**IRE1α-TurboID proximity labelling versus cytosolic TurboID in human HMC-1.2 mast cell leukemia cells under tunicamycin**

IRE1α (gene ERN1) senses misfolded proteins in the endoplasmic reticulum. Once activated, its cytoplasmic RNase splices XBP1 mRNA. HMC-1.2 mast cell leukemia cells lacking endogenous IRE1α expressed IRE1α fused at its cytoplasmic C-terminus to the biotin ligase TurboID, or a cytosolic V5-TurboID control. Both were treated for 2 h with tunicamycin, which blocks N-linked glycosylation and causes ER stress, then labelled with biotin for 1 h before streptavidin capture.

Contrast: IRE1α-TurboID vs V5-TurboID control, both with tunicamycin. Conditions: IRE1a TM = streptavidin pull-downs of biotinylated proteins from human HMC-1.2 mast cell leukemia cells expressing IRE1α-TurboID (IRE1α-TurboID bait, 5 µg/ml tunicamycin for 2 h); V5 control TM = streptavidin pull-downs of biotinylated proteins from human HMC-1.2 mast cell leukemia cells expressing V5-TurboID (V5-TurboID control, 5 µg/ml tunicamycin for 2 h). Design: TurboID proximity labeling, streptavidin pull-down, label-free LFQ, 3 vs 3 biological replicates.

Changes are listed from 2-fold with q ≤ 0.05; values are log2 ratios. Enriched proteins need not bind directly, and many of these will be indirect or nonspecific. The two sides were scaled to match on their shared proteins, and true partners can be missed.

Of 600 proteins compared, 135 were enriched.

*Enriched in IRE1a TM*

| symbol | accession | protein name | log2 ratio |
| --- | --- | --- | --- |
| ERN1 | O75460 | Serine/threonine-protein kinase/endoribonuclease IRE1 | +7.7 |
| TOR1AIP1 | Q5JTV8 | Torsin-1A-interacting protein 1 | +5.9 |
| AIP | O00170 | AH receptor-interacting protein | +5.8 |
| LRRC59 | Q96AG4 | Leucine-rich repeat-containing protein 59 | +5.5 |
| TMEM214 | Q6NUQ4 | Transmembrane protein 214 | +5.1 |
| ACSL3 | O95573 | Fatty acid CoA ligase Acsl3 | +4.8 |
| LEMD3 | Q9Y2U8 | Inner nuclear membrane protein Man1 | +4.6 |
| VAPA | Q9P0L0 | Vesicle-associated membrane protein-associated protein A | +4.6 |
| TMEM209 | Q96SK2 | Transmembrane protein 209 | +4.0 |
| GNE | Q9Y223 | Bifunctional UDP-N-acetylglucosamine 2-epimerase/N-acetylmannosamine kinase | +4.0 |
| CCDC47 | Q96A33 | PAT complex subunit CCDC47 | +4.0 |
| TEX264 | Q9Y6I9 | Testis-expressed protein 264 | +3.9 |
| FKBP8 | Q14318 | Peptidyl-prolyl cis-trans isomerase FKBP8 | +3.9 |
| CLCC1 | Q96S66 | Chloride channel CLIC-like protein 1 | +3.8 |
| SCFD1 | Q8WVM8 | Sec1 family domain-containing protein 1 | +3.8 |
| RRBP1 | Q9P2E9 | Ribosome-binding protein 1 | +3.7 |
| PTPN1 | P18031 | Tyrosine-protein phosphatase non-receptor type 1 | +3.7 |
| UBXN4 | Q92575 | UBX domain-containing protein 4 | +3.7 |
| VAPB | O95292 | Vesicle-associated membrane protein-associated protein B/C | +3.5 |
| NDC1 | Q9BTX1 | Nucleoporin NDC1 | +3.5 |
| CDKAL1 | Q5VV42 | Threonylcarbamoyladenosine tRNA methylthiotransferase | +3.4 |
| AUP1 | Q9Y679 | Lipid droplet-regulating VLDL assembly factor AUP1 | +3.2 |
| LSG1 | Q9H089 | Large subunit GTPase 1 homolog | +3.2 |
| MIA2 | Q96PC5 | Melanoma inhibitory activity protein 2 | +3.1 |
| LNPK | Q9C0E8 | Endoplasmic reticulum junction formation protein lunapark | +3.0 |
| TACC1 | O75410 | Transforming acidic coiled-coil-containing protein 1 | +2.9 |
| SEC22B | O75396 | Vesicle-trafficking protein SEC22b | +2.9 |
| COPZ1 | P61923 | Coatomer subunit zeta-1 | +2.9 |
| YKT6 | O15498 | Synaptobrevin homolog YKT6 | +2.8 |
| RINT1 | Q6NUQ1 | RAD50-interacting protein 1 | +2.8 |
| TMED8 | Q6PL24 | Protein TMED8 | +2.8 |
| OSBPL8 | Q9BZF1 | Oxysterol-binding protein-related protein 8 | +2.8 |
| TMX1 | Q9H3N1 | Thioredoxin-related transmembrane protein 1 | +2.7 |
| CACYBP | Q9HB71 | Calcyclin-binding protein | +2.7 |
| USE1 | Q9NZ43 | Vesicle transport protein USE1 | +2.7 |
| SRPRA | P08240 | Signal recognition particle receptor subunit alpha | +2.7 |
| UBA7 | P41226 | Ubiquitin-like modifier-activating enzyme 7 | +2.7 |
| STX5 | Q13190 | Syntaxin-5 | +2.7 |
| MIA3 | Q5JRA6 | Transport and Golgi organization protein 1 homolog | +2.6 |
| C2CD2L | O14523 | Phospholipid transfer protein C2CD2L | +2.6 |
| SND1 | Q7KZF4 | Staphylococcal nuclease domain-containing protein 1 | +2.6 |
| CDK4 | P11802 | Cyclin-dependent kinase 4 | +2.6 |
| MACO1 | Q8N5G2 | Macoilin | +2.6 |
| RHEX | Q6ZWK4 | Regulator of hemoglobinization and erythroid cell expansion protein | +2.6 |
| DNAJC7 | Q99615 | DnaJ homolog subfamily C member 7 | +2.6 |
| RAB3GAP2 | Q9H2M9 | Rab3 GTPase-activating protein non-catalytic subunit | +2.6 |
| TMPO | P42167 | Lamina-associated polypeptide 2, isoforms beta/gamma | +2.6 |
| ANKLE2 | Q86XL3 | Ankyrin repeat and LEM domain-containing protein 2 | +2.5 |
| SUN1 | O94901 | SUN domain-containing protein 1 | +2.5 |
| EMD | P50402 | Emerin | +2.5 |
| NUDCD2 | Q8WVJ2 | NudC domain-containing protein 2 | +2.5 |
| MBOAT7 | Q96N66 | Membrane-bound acylglycerophosphatidylinositol O-acyltransferase MBOAT7 | +2.5 |
| SYNE3 | Q6ZMZ3 | Nesprin-3 | +2.5 |
| TTC1 | Q99614 | Tetratricopeptide repeat protein 1 | +2.5 |
| CDK5RAP3 | Q96JB5 | CDK5 regulatory subunit-associated protein 3 | +2.5 |
| ARHGAP1 | Q07960 | Rho GTPase-activating protein 1 | +2.4 |
| IRAG2 | Q12912 | Inositol 1,4,5-triphosphate receptor associated 2 | +2.4 |
| ATP2A2 | P16615 | Sarcoplasmic/endoplasmic reticulum calcium ATPase 2 | +2.4 |
| PLCG2 | P16885 | 1-phosphatidylinositol 4,5-bisphosphate phosphodiesterase gamma-2 | +2.3 |
| ACSL5 | Q9ULC5 | Long-chain-fatty-acid--CoA ligase 5 | +2.3 |
| MOSPD2 | Q8NHP6 | Motile sperm domain-containing protein 2 | +2.3 |
| CNST | Q6PJW8 | Consortin | +2.3 |
| APOBR | Q0VD83 | Apolipoprotein B receptor | +2.2 |
| PPID | Q08752 | Peptidyl-prolyl cis-trans isomerase D | +2.2 |
| SRP54 | P61011 | Signal recognition particle subunit SRP54 | +2.2 |
| AHCTF1 | Q8WYP5 | Protein ELYS | +2.2 |
| ESYT2 | A0FGR8 | Extended synaptotagmin-2 | +2.1 |
| ESYT1 | Q9BSJ8 | Extended synaptotagmin-1 | +2.1 |
| SRPRB | Q9Y5M8 | Signal recognition particle receptor subunit beta | +2.1 |
| RAB3GAP1 | Q15042 | Rab3 GTPase-activating protein catalytic subunit | +2.1 |
| NUDC | Q9Y266 | Nuclear migration protein nudC | +2.1 |
| KIT | P10721 | Mast/stem cell growth factor receptor Kit | +2.1 |
| CHMP7 | Q8WUX9 | Charged multivesicular body protein 7 | +2.0 |
| KTN1 | Q86UP2 | Kinectin | +2.0 |
| BCAP31 | P51572 | B-cell receptor-associated protein 31 | +2.0 |
| MTDH | Q86UE4 | Protein LYRIC | +2.0 |
| SUGT1 | Q9Y2Z0 | Protein SGT1 homolog | +1.9 |
| TRPV2 | Q9Y5S1 | Transient receptor potential cation channel subfamily V member 2 | +1.9 |
| PFKL | P17858 | ATP-dependent 6-phosphofructokinase, liver type | +1.8 |
| COPE | O14579 | Coatomer subunit epsilon | +1.8 |
| NUP133 | Q8WUM0 | Nuclear pore complex protein Nup133 | +1.8 |
| RPN1 | P04843 | Dolichyl-diphosphooligosaccharide--protein glycosyltransferase subunit 1 | +1.7 |
| UNC45A | Q9H3U1 | Protein unc-45 homolog A | +1.7 |
| NBAS | A2RRP1 | NBAS subunit of NRZ tethering complex | +1.7 |
| RTN4 | Q9NQC3 | Reticulon-4 | +1.7 |
| LDHA | P00338 | L-lactate dehydrogenase A chain | +1.6 |
| SMC2 | O95347 | Structural maintenance of chromosomes protein 2 | +1.6 |
| TECR | Q9NZ01 | Very-long-chain enoyl-CoA reductase | +1.6 |
| OSBPL11 | Q9BXB4 | Oxysterol-binding protein-related protein 11 | +1.5 |
| WDR44 | Q5JSH3 | WD repeat-containing protein 44 | +1.5 |
| OSBP | P22059 | Oxysterol-binding protein 1 | +1.4 |
| COPA | P53621 | Coatomer subunit alpha | +1.4 |
| ARHGAP30 | Q7Z6I6 | Rho GTPase-activating protein 30 | +1.4 |
| NUP107 | P57740 | Nuclear pore complex protein Nup107 | +1.4 |
| TUBB | P07437 | Tubulin beta chain | +1.4 |
| RPL10 | P27635 | Large ribosomal subunit protein uL16 | +1.3 |
| RPAP3 | Q9H6T3 | RNA polymerase II-associated protein 3 | +1.3 |
| FBL | P22087 | rRNA 2'-O-methyltransferase fibrillarin | +1.3 |
| SLC25A6 | P12236 | ADP/ATP translocase 3 | +1.3 |
| ZFYVE1 | Q9HBF4 | Zinc finger FYVE domain-containing protein 1 | +1.3 |
| ARFGAP3 | Q9NP61 | ADP-ribosylation factor GTPase-activating protein 3 | +1.2 |
| SYAP1 | Q96A49 | Synapse-associated protein 1 | +1.2 |
| ST13/ST13P4/ST13P5 | P50502 | Hsc70-interacting protein | +1.2 |
| PIH1D1 | Q9NWS0 | PIH1 domain-containing protein 1 | +1.2 |
| LBR | Q14739 | Delta(14)-sterol reductase LBR | +1.1 |
| SRP68 | Q9UHB9 | Signal recognition particle subunit SRP68 | +1.1 |
| RAB44 | Q7Z6P3 | Ras-related protein Rab-44 | +1.1 |
| RHEB | Q15382 | GTP-binding protein Rheb | +1.1 |
| RTN3 | O95197 | Reticulon-3 | +1.1 |
| COPB2 | P35606 | Coatomer subunit beta' | +1.0 |
| RHOG | P84095 | Rho-related GTP-binding protein RhoG | +1.0 |

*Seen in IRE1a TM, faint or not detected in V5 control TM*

| symbol | accession | description | replicates detected |
| --- | --- | --- | --- |
| RAB11B/RAB11A | Q15907 | Ras-related protein Rab-11B | 3/3 |
| SEC63 | Q9UGP8 | Translocation protein SEC63 homolog | 3/3 |
| ETF1 | P62495 | Eukaryotic peptide chain release factor subunit 1 | 3/3 |
| CISD2 | Q8N5K1 | CDGSH iron-sulfur domain-containing protein 2 | 3/3 |
| PREB | Q9HCU5 | Guanine nucleotide-exchange factor SEC12 | 3/3 |
| UBE2J1 | Q9Y385 | Ubiquitin-conjugating enzyme E2 J1 | 3/3 |
| UGGT1 | Q9NYU2 | UDP-glucose:glycoprotein glucosyltransferase 1 | 3/3 |
| HMOX2 | P30519 | Heme oxygenase 2 | 3/3 |
| NSDHL | Q15738 | Sterol-4-alpha-carboxylate 3-dehydrogenase, decarboxylating | 3/3 |
| UFL1 | O94874 | E3 UFM1-protein ligase 1 | 3/3 |
| CAMLG | P49069 | Guided entry of tail-anchored proteins factor CAMLG | 3/3 |
| NFXL1 | Q6ZNB6 | NF-X1-type zinc finger protein NFXL1 | 3/3 |
| ANO6 | Q4KMQ2 | Anoctamin-6 | 3/3 |
| UBE2G2 | P60604 | Ubiquitin-conjugating enzyme E2 G2 | 3/3 |
| POR | P16435 | NADPH--cytochrome P450 reductase | 3/3 |
| RABL3 | Q5HYI8 | Rab-like protein 3 | 3/3 |
| ATP5F1C | P36542 | ATP synthase F(1) complex subunit gamma, mitochondrial | 3/3 |
| VRK2 | Q86Y07 | Serine/threonine-protein kinase VRK2 | 3/3 |
| ATP2A3 | Q93084 | Sarcoplasmic/endoplasmic reticulum calcium ATPase 3 | 3/3 |
| REEP5 | Q00765 | Receptor expression-enhancing protein 5 | 3/3 |
| GPAT4 | Q86UL3 | Glycerol-3-phosphate acyltransferase 4 | 3/3 |
| HSP90B1 | P14625 | Endoplasmin | 3/3 |
| SOAT1 | P35610 | Sterol O-acyltransferase 1 | 3/3 |
| BCAP29 | Q9UHQ4 | B-cell receptor-associated protein 29 | 3/3 |

The bait itself leads the list. It is followed by ER membrane proteins such as TOR1AIP1, LRRC59, TMEM214, ACSL3, VAPA and VAPB. ER-associated degradation and quality-control components are also prominent, including the VCP adaptor UBXN4, AUP1, UBE2J1, UGGT1 and UFL1. Because the control ligase is cytosolic, general ER membrane proteins are expected to score as enriched whether or not they bind IRE1α specifically.